# Ribosome biogenesis protein NOP53 (rrp16) in Schizosaccharomyces pombe

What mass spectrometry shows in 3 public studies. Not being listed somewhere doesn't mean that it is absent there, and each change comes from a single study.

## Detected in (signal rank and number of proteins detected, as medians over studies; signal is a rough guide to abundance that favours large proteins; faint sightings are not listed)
cultured cells; no. 1400 of 3600 (1 study)

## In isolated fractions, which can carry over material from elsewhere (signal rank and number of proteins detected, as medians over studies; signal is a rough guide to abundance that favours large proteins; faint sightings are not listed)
cultured cells, culture medium; no. 640 of 2800 (1 study)

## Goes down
phosphate-free medium for 4 h vs before starvation — Schizosaccharomyces pombe whole-cell lysates — 1.7×
phosphate-free medium for 8 h vs before starvation — Schizosaccharomyces pombe whole-cell lysates — 2.6×
phosphate-free medium for 12 h vs before starvation — Schizosaccharomyces pombe whole-cell lysates — 2.6×
phosphate-free medium for 24 h vs before starvation — Schizosaccharomyces pombe whole-cell lysates — 2.7×
phosphate starvation for 12 h vs phosphate-replete medium — culture medium of Schizosaccharomyces pombe cells grown in defined synthetic medium for 12 h — 2.5× (n=3)